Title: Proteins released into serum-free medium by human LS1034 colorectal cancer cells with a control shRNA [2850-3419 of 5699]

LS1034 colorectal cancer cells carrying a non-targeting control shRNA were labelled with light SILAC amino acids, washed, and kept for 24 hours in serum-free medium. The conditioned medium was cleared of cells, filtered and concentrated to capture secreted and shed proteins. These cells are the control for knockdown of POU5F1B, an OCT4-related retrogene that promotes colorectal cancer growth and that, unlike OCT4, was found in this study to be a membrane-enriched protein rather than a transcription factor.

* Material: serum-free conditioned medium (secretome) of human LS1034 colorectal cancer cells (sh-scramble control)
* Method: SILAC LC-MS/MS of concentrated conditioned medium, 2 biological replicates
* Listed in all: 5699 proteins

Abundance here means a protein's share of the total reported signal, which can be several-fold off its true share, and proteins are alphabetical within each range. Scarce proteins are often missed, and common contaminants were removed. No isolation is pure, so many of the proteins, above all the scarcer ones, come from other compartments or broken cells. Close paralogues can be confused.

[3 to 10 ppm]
gene_name	protein_name
A2ML1	Alpha-2-macroglobulin-like protein 1
AACS	Acetoacetyl-CoA synthetase
AAK1	AP2-associated protein kinase 1
AAR2	Protein AAR2 homolog
ABI1	Abl interactor 1
ACBD5	Acyl-CoA-binding domain-containing protein 5
ACP2	Lysosomal acid phosphatase
ACP6	Lysophosphatidic acid phosphatase type 6
ACP7	Acid phosphatase type 7
ACTR10	Actin-related protein 10
ACVR1	Activin receptor type-1
ADPGK	ADP-dependent glucokinase
ADPRH	ADP-ribosylhydrolase ARH1
ADRM1	Proteasomal ubiquitin receptor ADRM1
AGO3	Protein argonaute-3
AIFM2	Ferroptosis suppressor protein 1
AKAP8L	A-kinase anchor protein 8-like
AKR1C1/AKR1C2	Aldo-keto reductase family 1 member C1
AKR7A3	Aldo-keto reductase family 7 member A3
AKT1	RAC-alpha serine/threonine-protein kinase
ALDH1B1	Aldehyde dehydrogenase X, mitochondrial
ALDH3A1	Aldehyde dehydrogenase, dimeric NADP-preferring
ALMS1	Centrosome-associated protein ALMS1
ALPI	Intestinal-type alkaline phosphatase
AMZ2	Archaemetzincin-2
ANKHD1	Ankyrin repeat and KH domain-containing protein 1
ANKMY2	Ankyrin repeat and MYND domain-containing protein 2
ANKRD17	Ankyrin repeat domain-containing protein 17
AP1G2	AP-1 complex subunit gamma-like 2
AP1S1	AP-1 complex subunit sigma-1A
AP3M2	AP-3 complex subunit mu-2
AQR	RNA helicase aquarius
ARF6	ADP-ribosylation factor 6
ARFGEF3	Brefeldin A-inhibited guanine nucleotide-exchange protein 3
ARGLU1	Arginine and glutamate-rich protein 1
ARHGAP1	Rho GTPase-activating protein 1
ARHGAP17	Rho GTPase-activating protein 17
ARHGAP35	Rho GTPase-activating protein 35
ARHGEF12	Rho guanine nucleotide exchange factor 12
ARHGEF16	Rho guanine nucleotide exchange factor 16
ARID1A	AT-rich interactive domain-containing protein 1A
ARID2	AT-rich interactive domain-containing protein 2
ARID4B	AT-rich interactive domain-containing protein 4B
ARK2N	Protein ARK2N
ASB9	Ankyrin repeat and SOCS box protein 9
ASF1B	Histone chaperone ASF1B
ASMTL	Probable bifunctional dTTP/UTP pyrophosphatase/methyltransferase protein
ATF6	Cyclic AMP-dependent transcription factor ATF-6 alpha
ATG3	Ubiquitin-like-conjugating enzyme ATG3
ATG7	Ubiquitin-like modifier-activating enzyme ATG7
ATP2B1	Plasma membrane calcium-transporting ATPase 1
ATP6V0D1	V-type proton ATPase subunit d 1
ATP6V1G1	V-type proton ATPase subunit G 1
ATP7B	Copper-transporting ATPase 2
ATXN2	Ataxin-2
B3GNT8	UDP-GlcNAc:betaGal beta-1,3-N-acetylglucosaminyltransferase 8
BABAM1	BRISC and BRCA1-A complex member 1
BABAM2	BRISC and BRCA1-A complex member 2
BAG1	BAG family molecular chaperone regulator 1
BAIAP2L2	BAR/IMD domain-containing adapter protein 2-like 2
BARGIN/SH3BP1	Bargin
BCL2L1	Bcl-2-like protein 1
BCL7C/BCL7B/BCL7A	B-cell CLL/lymphoma 7 protein family member C
BLM	RecQ-like DNA helicase BLM
BLOC1S2	Biogenesis of lysosome-related organelles complex 1 subunit 2
BOLA1	BolA-like protein 1
BPIFA2	BPI fold-containing family A member 2
BRD8	Bromodomain-containing protein 8
BSDC1	BSD domain-containing protein 1
BTN2A1	Butyrophilin subfamily 2 member A1
C1GALT1C1	C1GALT1-specific chaperone 1
C2CD5	C2 domain-containing protein 5
C6orf132	Uncharacterized protein C6orf132
CAAP1	Caspase activity and apoptosis inhibitor 1
CAMK2G	Calcium/calmodulin-dependent protein kinase type II subunit gamma
CAMSAP2	Calmodulin-regulated spectrin-associated protein 2
CAPN7	Calpain-7
CCDC12	Coiled-coil domain-containing protein 12
CCDC71	Coiled-coil domain-containing protein 71
CCDC82	Coiled-coil domain-containing protein 82
CCDC86	Coiled-coil domain-containing protein 86
CCDC93	Coiled-coil domain-containing protein 93
CCND3	G1/S-specific cyclin-D3
CCZ1B/CCZ1	Vacuolar fusion protein CCZ1 homolog B
CD2BP2	CD2 antigen cytoplasmic tail-binding protein 2
CD82	CD82 antigen
CDC40	Pre-mRNA-processing factor 17
CDCA3	Cell division cycle-associated protein 3
CDHR5	Cadherin-related family member 5
CDK1	Cyclin-dependent kinase 1
CDK5RAP3	CDK5 regulatory subunit-associated protein 3
CDK6	Cyclin-dependent kinase 6
CDKN2AIP	CDKN2A-interacting protein
CDKN2AIPNL	CDKN2AIP N-terminal-like protein
CDON	Cell adhesion molecule-related/down-regulated by oncogenes
CELSR3	Cadherin EGF LAG seven-pass G-type receptor 3
CENPE	Centromere-associated protein E
CENPF	Centromere protein F
CEP192	Centrosomal protein of 192 kDa
CEP55	Centrosomal protein of 55 kDa
CERT1	Ceramide transfer protein
CHAD	Chondroadherin
CHAMP1	Chromosome alignment-maintaining phosphoprotein 1
CHCHD2/CHCHD2P9	Coiled-coil-helix-coiled-coil-helix domain-containing protein 2
CHMP1B	Charged multivesicular body protein 1b
CHMP4C	Charged multivesicular body protein 4c
CHRAC1	Chromatin accessibility complex protein 1
CIAO2A	Cytosolic iron-sulfur assembly component 2A
CLDND1	Claudin domain-containing protein 1
CLIC3	Chloride intracellular channel protein 3
CLIP2	CAP-Gly domain-containing linker protein 2
CLP1	Polyribonucleotide 5'-hydroxyl-kinase Clp1
CLPB	Mitochondrial disaggregase
CLRN3	Clarin-3
CMAS	N-acylneuraminate cytidylyltransferase
CMC4	Cx9C motif-containing protein 4
CNOT4	CCR4-NOT transcription complex subunit 4
CNOT9	CCR4-NOT transcription complex subunit 9
CNP	2',3'-cyclic-nucleotide 3'-phosphodiesterase
COASY	Bifunctional coenzyme A synthase
COL11A1	Collagen alpha-1(XI) chain
COMMD5	COMM domain-containing protein 5
COPS7B	COP9 signalosome complex subunit 7b
CORO7	Coronin-7
COX5A	Cytochrome c oxidase subunit 5A, mitochondrial
CREBBP	CREB-binding protein
CRLF3	Cytokine receptor-like factor 3
CRNN	Cornulin
CSF1	Macrophage colony-stimulating factor 1
CSNK1G3	Casein kinase I isoform gamma-3
CTBP1	C-terminal-binding protein 1
CTCF	Transcriptional repressor CTCF
CTDP1	RNA polymerase II subunit A C-terminal domain phosphatase
CTTNBP2NL	CTTNBP2 N-terminal-like protein
DCTN3	Dynactin subunit 3
DDX10	Probable ATP-dependent RNA helicase DDX10
DDX23	Probable ATP-dependent RNA helicase DDX23
DDX39A	ATP-dependent RNA helicase DDX39A
DDX60	Probable ATP-dependent RNA helicase DDX60
DHX30	ATP-dependent RNA helicase DHX30
DKC1	H/ACA ribonucleoprotein complex subunit DKC1
DLST	Dihydrolipoyllysine-residue succinyltransferase component of 2-oxoglutarate dehydrogenase complex, mitochondrial
DMXL1	DmX-like protein 1
DNAH6	Dynein axonemal heavy chain 6
DNAJC17	DnaJ homolog subfamily C member 17
DPF2	Zinc finger protein ubi-d4
DST	Dystonin
DYNLT3	Dynein light chain Tctex-type 3
DZIP3	E3 ubiquitin-protein ligase DZIP3
EED	Polycomb protein EED
EEF1E1	Eukaryotic translation elongation factor 1 epsilon-1
EFEMP1	EGF-containing fibulin-like extracellular matrix protein 1
EGLN1	Egl nine homolog 1
EIF2B3	Translation initiation factor eIF2B subunit gamma
ELAC2	Zinc phosphodiesterase ELAC protein 2
ELP1	Elongator complex protein 1
ELP2	Elongator complex protein 2
EML3	Echinoderm microtubule-associated protein-like 3
ENO3	Beta-enolase
ENTPD8	Ectonucleoside triphosphate diphosphohydrolase 8
ENY2	Transcription and mRNA export factor ENY2
ESF1	ESF1 homolog
ETFB	Electron transfer flavoprotein subunit beta
ETHE1	Persulfide dioxygenase ETHE1, mitochondrial
EXOSC9	Exosome complex component RRP45
FABP4	Fatty acid-binding protein, adipocyte
FADD	FAS-associated death domain protein
FAM32A	Protein FAM32A
FAM91A1	Protein FAM91A1
FAM98B	Protein FAM98B
FBLIM1	Filamin-binding LIM protein 1
FGD4	FYVE, RhoGEF and PH domain-containing protein 4
FGGY	FGGY carbohydrate kinase domain-containing protein
FIS1	Mitochondrial fission 1 protein
FKBP8	Peptidyl-prolyl cis-trans isomerase FKBP8
FLYWCH2	FLYWCH family member 2
FOLR1	Folate receptor alpha
FRG1	Protein FRG1
FTSJ3	pre-rRNA 2'-O-ribose RNA methyltransferase FTSJ3
GAK	Cyclin-G-associated kinase
GAL3ST2	Galactose-3-O-sulfotransferase 2
GAST	Gastrin
GBF1	Golgi-specific brefeldin A-resistance guanine nucleotide exchange factor 1
GCN1	Stalled ribosome sensor GCN1
GCNT1	Beta-1,3-galactosyl-O-glycosyl-glycoprotein beta-1,6-N-acetylglucosaminyltransferase
GCNT3	Beta-1,3-galactosyl-O-glycosyl-glycoprotein beta-1,6-N-acetylglucosaminyltransferase 3
GDPGP1	GDP-D-glucose phosphorylase 1
GGACT	Gamma-glutamylaminecyclotransferase
GINS1	DNA replication complex GINS protein PSF1
GIPC1	PDZ domain-containing protein GIPC1
GIPC2	PDZ domain-containing protein GIPC2
GIT1	ARF GTPase-activating protein GIT1
GIT2	ARF GTPase-activating protein GIT2
GLMP	Glycosylated lysosomal membrane protein
GLT8D1	Glycosyltransferase 8 domain-containing protein 1
GNG12	Guanine nucleotide-binding protein G(I)/G(S)/G(O) subunit gamma-12
GNL1	Guanine nucleotide-binding protein-like 1
GOLGA5	Golgin subfamily A member 5
GORASP2	Golgi reassembly-stacking protein 2
GPKOW	G-patch domain and KOW motifs-containing protein
GRAMD1B	Protein Aster-B
GRAMD4	GRAM domain-containing protein 4
GSK3B	Glycogen synthase kinase-3 beta
GTF2A1	Transcription initiation factor IIA subunit 1
GTF2E1	General transcription factor IIE subunit 1
GTF3C3	General transcription factor 3C polypeptide 3
GTF3C4	General transcription factor 3C polypeptide 4
GXYLT1	Glucoside xylosyltransferase 1
H1-0	Histone H1.0
H1-10	Histone H1.10
H6PD	GDH/6PGL endoplasmic bifunctional protein
HAPLN3	Hyaluronan and proteoglycan link protein 3
HBS1L	HBS1-like protein
HCCS	Holocytochrome c-type synthase
HDDC2	5'-deoxynucleotidase HDDC2
HEMK2	Methyltransferase HEMK2
HIRIP3	HIRA-interacting protein 3
HK2	Hexokinase-2
HLCS	Biotin--protein ligase
HMGN1	Non-histone chromosomal protein HMG-14
HPCAL1	Hippocalcin-like protein 1
HS6ST1	Heparan-sulfate 6-O-sulfotransferase 1
HSD17B4	Peroxisomal multifunctional enzyme type 2
HSP90AB4P	Putative heat shock protein HSP 90-beta 4
HSPA14	Heat shock 70 kDa protein 14
HSPA4L	Heat shock 70 kDa protein 4L
HTRA1	Serine protease HTRA1
IDS	Iduronate 2-sulfatase
IFI16	Gamma-interferon-inducible protein 16
IFIT1	Antiviral innate immune response effector IFIT1
IFT80/TRIM59	Intraflagellar transport protein 80 homolog
IGF2BP2	Insulin-like growth factor 2 mRNA-binding protein 2
IGLL5/IGLC3/IGLC2/…	Immunoglobulin lambda-like polypeptide 5
IL17RA	Interleukin-17 receptor A
IL1RN	Interleukin-1 receptor antagonist protein
IL27RA	Interleukin-27 receptor subunit alpha
ILK	Scaffold protein ILK
ILKAP	Integrin-linked kinase-associated serine/threonine phosphatase 2C
IMPA2	Inositol monophosphatase 2
INF2	Inverted formin-2
IPO8	Importin-8
IRF2BP1	Interferon regulatory factor 2-binding protein 1
IRF6	Interferon regulatory factor 6
ISY1	Pre-mRNA-splicing factor ISY1 homolog
ITGA1	Integrin alpha-1
ITSN1	Intersectin-1
KAT7	Histone acetyltransferase KAT7
KCNAB2	Voltage-gated potassium channel subunit beta-2
KCT2	Keratinocyte-associated transmembrane protein 2
KDM3A	Lysine-specific demethylase 3A
KIAA1614	Uncharacterized protein KIAA1614
KIF1C	Kinesin-like protein KIF1C
KIF2A	Kinesin-like protein KIF2A
KLC2	Kinesin light chain 2
KLC4	Kinesin light chain 4
KLK11	Kallikrein-11
KLKB1	Plasma kallikrein
KMT2D	Histone-lysine N-methyltransferase 2D
KNOP1	Lysine-rich nucleolar protein 1
LAMTOR3	Ragulator complex protein LAMTOR3
LIG1	DNA ligase 1
LPXN	Leupaxin
LRATD2	Protein LRATD2
LRP4	Low-density lipoprotein receptor-related protein 4
LRPPRC	Leucine-rich PPR motif-containing protein, mitochondrial
LRRC37A2/LRRC37A	Leucine-rich repeat-containing protein 37A2
LRRN4	Leucine-rich repeat neuronal protein 4
LRSAM1	E3 ubiquitin-protein ligase LRSAM1
LRWD1	Leucine-rich repeat and WD repeat-containing protein 1
LSM14A	Protein LSM14 homolog A
LTBP1	Latent-transforming growth factor beta-binding protein 1
LTBP4	Latent-transforming growth factor beta-binding protein 4
LUC7L	Putative RNA-binding protein Luc7-like 1
LUZP1	Leucine zipper protein 1
LYPLA2	Acyl-protein thioesterase 2
MACC1	Metastasis-associated in colon cancer protein 1
MACO1	Macoilin
MAGI3	Membrane-associated guanylate kinase, WW and PDZ domain-containing protein 3
MAPRE2	Microtubule-associated protein RP/EB family member 2
MARCKSL1	MARCKS-related protein
MAU2	MAU2 chromatid cohesion factor homolog
MAVS	Mitochondrial antiviral-signaling protein
MAX	Protein max
MEF2D	Myocyte-specific enhancer factor 2D
METTL26	Methyltransferase-like 26
METTL5	rRNA N(6)-adenosine-methyltransferase METTL5
MFAP1	Microfibrillar-associated protein 1
MGA	MAX gene-associated protein
MGAT1	Alpha-1,3-mannosyl-glycoprotein 2-beta-N-acetylglucosaminyltransferase
MGMT	Methylated-DNA--protein-cysteine methyltransferase
MIA3	Transport and Golgi organization protein 1 homolog
MICALL1	MICAL-like protein 1
MIF4GD	MIF4G domain-containing protein
MITD1	MIT domain-containing protein 1
MLST8	Target of rapamycin complex subunit LST8
MMP11	Stromelysin-3
MMP13	Collagenase 3
MRPS2	Small ribosomal subunit protein uS2m
MRRF	Ribosome-recycling factor, mitochondrial
MSH2	DNA mismatch repair protein Msh2
MSH6	DNA mismatch repair protein Msh6
MSX2	Homeobox protein MSX-2
MTHFS	5-formyltetrahydrofolate cyclo-ligase
MTMR1	Phosphatidylinositol-3-phosphate phosphatase MTMR1
MUC5AC	Mucin-5AC
MUC5B	Mucin-5B
MUC7	Mucin-7
MYH10	Myosin-10
MYO1D	Unconventional myosin-Id
MYORG	Myogenesis-regulating glycosidase
MZT1	Mitotic-spindle organizing protein 1
NAA30	N-alpha-acetyltransferase 30
NAA35	N-alpha-acetyltransferase 35, NatC auxiliary subunit
NAAA	N-acylethanolamine-hydrolyzing acid amidase
NAB2	NGFI-A-binding protein 2
NADK	NAD kinase
NAPG	Gamma-soluble NSF attachment protein
NCAPH	Condensin complex subunit 2
NCBP2	Nuclear cap-binding protein subunit 2
NCBP3	Nuclear cap-binding protein subunit 3
NCOA6	Nuclear receptor coactivator 6
NDE1	Nuclear distribution protein nudE homolog 1
NECAP2	Adaptin ear-binding coat-associated protein 2
NEDD4L	E3 ubiquitin-protein ligase NEDD4-like
NELFA	Negative elongation factor A
NFATC2IP	NFATC2-interacting protein
NFYB	Nuclear transcription factor Y subunit beta
NIP7	60S ribosome subunit biogenesis protein NIP7 homolog
NME7	Nucleoside diphosphate kinase homolog 7
NMRAL1	NmrA-like family domain-containing protein 1
NOL11	Nucleolar protein 11
NOP14	Nucleolar protein 14
NOP16	Nucleolar protein 16
NOSIP	Nitric oxide synthase-interacting protein
NOTCH2	Neurogenic locus notch homolog protein 2
NPRL2	GATOR1 complex protein NPRL2
NPRL3	GATOR1 complex protein NPRL3
NPTN	Neuroplastin
NUBP1	Cytosolic Fe-S cluster assembly factor NUBP1
NUDCD2	NudC domain-containing protein 2
NUDT19	Acyl-coenzyme A diphosphatase NUDT19
NUP62	Nuclear pore glycoprotein p62
NUP93	Nuclear pore complex protein Nup93
OAT	Ornithine aminotransferase, mitochondrial
ODF2	Outer dense fiber protein 2
OGT	UDP-N-acetylglucosamine--peptide N-acetylglucosaminyltransferase 110 kDa subunit
OLFML3	Olfactomedin-like protein 3
ORM1	Alpha-1-acid glycoprotein 1
OTUD6B	Deubiquitinase OTUD6B
OXSM	3-oxoacyl-[acyl-carrier-protein] synthase, mitochondrial
PAEP	Glycodelin
PALM2AKAP2	PALM2-AKAP2 fusion protein
PARP2	Poly [ADP-ribose] polymerase 2
PAWR	PRKC apoptosis WT1 regulator protein
PCF11	Pre-mRNA cleavage complex 2 protein Pcf11
PCM1	Pericentriolar material 1 protein
PCSK7	Proprotein convertase subtilisin/kexin type 7
PCYT2	Ethanolamine-phosphate cytidylyltransferase
PDCD11	Protein RRP5 homolog
PDRG1	p53 and DNA damage-regulated protein 1
PDS5A	Sister chromatid cohesion protein PDS5 homolog A
PELO	Protein pelota homolog
PEX19/DCAF8	Peroxisomal biogenesis factor 19
PHF14	PHD finger protein 14
PHF2	Lysine-specific demethylase PHF2
PHIP	PH-interacting protein
PIP4K2C	Phosphatidylinositol 5-phosphate 4-kinase type-2 gamma
PLAT	Tissue-type plasminogen activator
PLAU	Urokinase-type plasminogen activator
PLCG1	1-phosphatidylinositol 4,5-bisphosphate phosphodiesterase gamma-1
PLEKHA2	Pleckstrin homology domain-containing family A member 2
PLEKHA7	Pleckstrin homology domain-containing family A member 7
PLXNA2	Plexin-A2
PLXNA3	Plexin-A3
PMPCB	Mitochondrial-processing peptidase subunit beta
PNPLA4	Patatin-like phospholipase domain-containing protein 4
POGLUT1	Protein O-glucosyltransferase 1
POLB	DNA polymerase beta
POLD2	DNA polymerase delta subunit 2
POLDIP2	Polymerase delta-interacting protein 2
POLDIP3	Polymerase delta-interacting protein 3
POLR1B	DNA-directed RNA polymerase I subunit RPA2
POLR2A	DNA-directed RNA polymerase II subunit RPB1
POLR2C	DNA-directed RNA polymerase II subunit RPB3
POLR3A	DNA-directed RNA polymerase III subunit RPC1
POP1	Ribonucleases P/MRP protein subunit POP1
POU2F1/POU2F3	POU domain, class 2, transcription factor 1
PPBP	Platelet basic protein
PPFIBP1	Liprin-beta-1
PPM1B	Protein phosphatase 1B
PPP1R11	E3 ubiquitin-protein ligase PPP1R11
PPP1R37	Protein phosphatase 1 regulatory subunit 37
PPP2R5D	Serine/threonine-protein phosphatase 2A 56 kDa regulatory subunit delta isoform
PRCC	Proline-rich protein PRCC
PRIM2	DNA primase large subunit
PRPF38B	Pre-mRNA-splicing factor 38B
PRPF6	Pre-mRNA-processing factor 6
PRRC1	Protein PRRC1
PRRC2A	Protein PRRC2A
PSMG2	Proteasome assembly chaperone 2
PTPRB	Receptor-type tyrosine-protein phosphatase beta
PURB	Transcriptional regulator protein Pur-beta
RAB11FIP1	Rab11 family-interacting protein 1
RAB23	Ras-related protein Rab-23
RAB3GAP2	Rab3 GTPase-activating protein non-catalytic subunit
RABGAP1	Rab GTPase-activating protein 1
RACGAP1	Rac GTPase-activating protein 1
RANBP10	Ran-binding protein 10
RANBP6	Ran-binding protein 6
RBM12B	RNA-binding protein 12B
RBM15	RNA-binding protein 15
RBM27	RNA-binding protein 27
RBM47	RNA-binding protein 47
RBMXL1	RNA binding motif protein, X-linked-like-1
RBX1	E3 ubiquitin-protein ligase RBX1
RCCD1	RCC1 domain-containing protein 1
RELA	Transcription factor p65
RELCH	RAB11-binding protein RELCH
REPS1	RalBP1-associated Eps domain-containing protein 1
RGS10	Regulator of G-protein signaling 10
RIPK1	Receptor-interacting serine/threonine-protein kinase 1
RNASEH2A	Ribonuclease H2 subunit A
RNF113A	E3 ubiquitin-protein ligase RNF113A
RNF123	E3 ubiquitin-protein ligase RNF123
RNF13	E3 ubiquitin-protein ligase RNF13
RNF181	E3 ubiquitin-protein ligase RNF181
RNF20	E3 ubiquitin-protein ligase BRE1A
RNF25	E3 ubiquitin-protein ligase RNF25
RNGTT	mRNA-capping enzyme
ROCK1	Rho-associated protein kinase 1
RPA2	Replication protein A 32 kDa subunit
RPL14	Large ribosomal subunit protein eL14
RPL21	Large ribosomal subunit protein eL21
RPL23A	Large ribosomal subunit protein uL23
RPL35	Large ribosomal subunit protein uL29
RPL36A	Large ribosomal subunit protein eL42
RPL7	Large ribosomal subunit protein uL30
RPL8	Large ribosomal subunit protein uL2
RPN1	Dolichyl-diphosphooligosaccharide--protein glycosyltransferase subunit 1
RPS26P11/RPS26	Putative ribosomal protein eS26-like
RPS6KA3	Ribosomal protein S6 kinase alpha-3
RRAGC	Ras-related GTP-binding protein C
RRAS2	Ras-related protein R-Ras2
RTF1	RNA polymerase-associated protein RTF1 homolog
RWDD4	RWD domain-containing protein 4
SARM1	NAD(+) hydrolase SARM1
SBNO1	Protein strawberry notch homolog 1
SCAF8	SR-related and CTD-associated factor 8
SCAI	Protein SCAI
SCAMP2	Secretory carrier-associated membrane protein 2
SCFD1	Sec1 family domain-containing protein 1
SCYL1	N-terminal kinase-like protein
SDF2L1	Stromal cell-derived factor 2-like protein 1
SEH1L	Nucleoporin SEH1
SEL1L3	Protein sel-1 homolog 3
SEPTIN6	Septin-6
SEZ6L2	Seizure 6-like protein 2
SF3B6	Splicing factor 3B subunit 6
SFT2D3	Vesicle transport protein SFT2C
SH3GLB1	Endophilin-B1
SH3PXD2B	SH3 and PX domain-containing protein 2B
SIL1	Nucleotide exchange factor SIL1
SIRT5	NAD-dependent protein deacylase sirtuin-5, mitochondrial
SLC1A5	Neutral amino acid transporter B(0)
SLC25A10	Solute carrier family 25 member 10
SLC25A24	Mitochondrial adenyl nucleotide antiporter SLC25A24
SLC31A1	High affinity copper uptake protein 1
SLC44A2	Choline transporter-like protein 2
SLC6A6	Sodium- and chloride-dependent taurine transporter
SLX4IP	Protein SLX4IP
SMARCD2	SWI/SNF-related matrix-associated actin-dependent regulator of chromatin subfamily D member 2
SMARCE1	SWI/SNF-related matrix-associated actin-dependent regulator of chromatin subfamily E member 1
SMCHD1	Structural maintenance of chromosomes flexible hinge domain-containing protein 1
SMYD2	N-lysine methyltransferase SMYD2
SNX15	Sorting nexin-15
SNX17	Sorting nexin-17
SNX33	Sorting nexin-33
SNX9	Sorting nexin-9
SPARCL1	SPARC-like protein 1
SPEN	Msx2-interacting protein
SPRED2	Sprouty-related, EVH1 domain-containing protein 2
SPRING1	SREBP regulating gene protein
SPTBN2	Spectrin beta chain, non-erythrocytic 2
SRPK1	SRSF protein kinase 1
ST3GAL4	CMP-N-acetylneuraminate-beta-galactosamide-alpha-2,3-sialyltransferase 4
ST6GAL1	Beta-galactoside alpha-2,6-sialyltransferase 1
STAG1	Cohesin subunit SA-1
STBD1	Starch-binding domain-containing protein 1
STXBP1	Syntaxin-binding protein 1
STXBP3	Syntaxin-binding protein 3
SUCO	SUN domain-containing ossification factor
SULT1A1/SULT1A2	Sulfotransferase 1A1
SYNRG	Synergin gamma
TAB1	TGF-beta-activated kinase 1 and MAP3K7-binding protein 1
TAF7	Transcription initiation factor TFIID subunit 7
TATDN3	Deoxyribonuclease TATDN3
TBC1D24	TBC1 domain family member 24
TBC1D5	TBC1 domain family member 5
TBCC	Tubulin-specific chaperone C
TBCE	Tubulin-specific chaperone E
TCP11L1	T-complex protein 11-like protein 1
TESC	Calcineurin B homologous protein 3
TFCP2	Alpha-globin transcription factor CP2
TFPI	Tissue factor pathway inhibitor
THTPA	Thiamine-triphosphatase
TK1	Thymidine kinase, cytosolic
TMED3	Transmembrane emp24 domain-containing protein 3
TMED8	Protein TMED8
TMEM214	Transmembrane protein 214
TMPRSS2	Transmembrane protease serine 2
TNFRSF1A	Tumor necrosis factor receptor superfamily member 1A
TNS4	Tensin-4
TNXB	Tenascin-X
TOMM34	Mitochondrial import receptor subunit TOM34
TOMM70	Mitochondrial import receptor subunit TOM70
TOR1A	Torsin-1A
TOR3A	Torsin-3A
TPX2	Targeting protein for Xklp2
TRIM65	E3 ubiquitin-protein ligase TRIM65
TRIM71	E3 ubiquitin-protein ligase TRIM71
TRIR	Telomerase RNA component interacting RNase
TRMT10A	tRNA methyltransferase 10 homolog A
TSPYL1	Testis-specific Y-encoded-like protein 1
TSSC4	U5 small nuclear ribonucleoprotein TSSC4
TTC39C	Tetratricopeptide repeat protein 39C
TUBGCP2	Gamma-tubulin complex component 2
TUFT1	Tuftelin
TXNDC9	Thioredoxin domain-containing protein 9
TXNRD3	Thioredoxin reductase 3
TYMP	Thymidine phosphorylase
UACA	Uveal autoantigen with coiled-coil domains and ankyrin repeats
UBE2Q1	Ubiquitin-conjugating enzyme E2 Q1
UBP1	Upstream-binding protein 1
UBR1	E3 ubiquitin-protein ligase UBR1
UBR5	E3 ubiquitin-protein ligase UBR5
UCK2	Uridine-cytidine kinase 2
UNK	RING finger protein unkempt homolog
UQCR10	Cytochrome b-c1 complex subunit 9
URI1	Unconventional prefoldin RPB5 interactor 1
USP10	Ubiquitin carboxyl-terminal hydrolase 10
USP19	Ubiquitin carboxyl-terminal hydrolase 19
USP32	Ubiquitin carboxyl-terminal hydrolase 32
UTP14A	U3 small nucleolar RNA-associated protein 14 homolog A
UXT	Protein UXT
VAC14	Protein VAC14 homolog
VAT1	Synaptic vesicle membrane protein VAT-1 homolog
VPS11	Vacuolar protein sorting-associated protein 11 homolog
VPS16	Vacuolar protein sorting-associated protein 16 homolog
VTI1A	Vesicle transport through interaction with t-SNAREs homolog 1A
WAC	WW domain-containing adapter protein with coiled-coil
WASH3P/WASH2P/WASH6P/…	Putative WAS protein family homolog 3
WBP4	WW domain-binding protein 4
WDFY1	WD repeat and FYVE domain-containing protein 1
WDR59	GATOR2 complex protein WDR59
WDR6	tRNA (34-2'-O)-methyltransferase regulator WDR6
WDR73	Integrator complex assembly factor WDR73
WIPF2	WAS/WASL-interacting protein family member 2
XIAP	E3 ubiquitin-protein ligase XIAP
YKT6	Synaptobrevin homolog YKT6
ZAP70	Tyrosine-protein kinase ZAP-70
ZC3H18	Zinc finger CCCH domain-containing protein 18
ZC3HAV1L	Zinc finger CCCH-type antiviral protein 1-like
ZCCHC14	Zinc finger CCHC domain-containing protein 14
ZDHHC3	Palmitoyltransferase ZDHHC3
ZFAND1	AN1-type zinc finger protein 1
ZFHX3	Zinc finger homeobox protein 3
ZFPL1	Zinc finger protein-like 1
ZNF384	Zinc finger protein 384
ZNF598	E3 ubiquitin-protein ligase ZNF598
ZW10	Centromere/kinetochore protein zw10 homolog